Drosophila melanogaster Bitesize, isoform I (btsz)

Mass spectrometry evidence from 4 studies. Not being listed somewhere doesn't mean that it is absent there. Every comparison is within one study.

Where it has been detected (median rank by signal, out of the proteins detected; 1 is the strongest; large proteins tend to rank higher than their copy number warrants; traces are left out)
larva  #390 of 5000 (1 study)
prepupa  #550 of 6900 (1 study)
head  #2000 of 5800 (2 studies, 1300 to 2700)

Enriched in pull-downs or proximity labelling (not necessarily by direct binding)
MIM-Emerald pull-down vs yw control pull-down, in anti-GFP pull-downs from salivary glands of third instar Drosophila melanogaster larvae: 3.5× (n=4)